# GH3 domain containing (GHDC), Sus scrofa

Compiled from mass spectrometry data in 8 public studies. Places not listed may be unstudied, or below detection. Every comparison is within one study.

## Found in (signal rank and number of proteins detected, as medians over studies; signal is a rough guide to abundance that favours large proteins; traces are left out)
- pituitary gland  rank 1500 of 6400 (1 study)
- endometrium  rank 1800 of 5100 (1 study)
- pancreas  rank 2300 of 6900 (1 study)
- proximal colon  rank 1900 of 3500 (1 study)
- pancreatic ductal organoids  rank 3900 of 8300 (1 study)
- caudate nucleus  rank 3200 of 5100 (1 study)
- lung  rank 3900 of 6100 (1 study)

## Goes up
- longissimus dorsi muscle of large-body Lijiang pigs; 6 months vs 0 months old, large-body Lijiang pigs: 2.2-fold (n=3)
- longissimus dorsi muscle of small-body Lijiang pigs; 6 months vs 0 months old, small-body Lijiang pigs: 3.5-fold (n=3)